MRPS9 (Small ribosomal subunit protein uS9m), Candida albicans [O94150]

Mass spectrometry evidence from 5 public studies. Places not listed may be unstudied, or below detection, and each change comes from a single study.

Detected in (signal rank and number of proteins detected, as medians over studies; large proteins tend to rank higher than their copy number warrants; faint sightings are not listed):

  cultured cells; no. 870 of 3600 (3 studies, 750 to 1500)
  bone marrow-derived macrophages (Mus musculus with Candida albicans); no. 3200 of 9300 (1 study)

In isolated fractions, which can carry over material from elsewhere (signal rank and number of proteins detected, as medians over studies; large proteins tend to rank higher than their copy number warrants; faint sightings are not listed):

  cultured cells, mitochondria; no. 420 of 2000 (1 study)

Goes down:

  Lee medium vs YNB minimal medium — Candida albicans SC5314 cells — 2.2x (n=4)